Title: Fjoh_0248 Hypothetical lipoprotein in Flavobacterium johnsoniae

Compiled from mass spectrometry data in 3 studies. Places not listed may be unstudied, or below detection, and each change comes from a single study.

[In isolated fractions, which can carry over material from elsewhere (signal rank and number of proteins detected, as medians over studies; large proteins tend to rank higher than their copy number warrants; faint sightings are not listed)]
  cultured cells, culture medium: no. 110 of 1200 (1 study)
  cultured cells, membranes: no. 210 of 1600 (1 study)
  cultured cells, outer membrane: no. 340 of 1800 (1 study)

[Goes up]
  membranes of Flavobacterium johnsoniae UW101 bamA depletion strain grown in CYE medium | BamA depletion (aTC removed 6 h) vs BamA induced (with aTC) | 1.6x (n=3)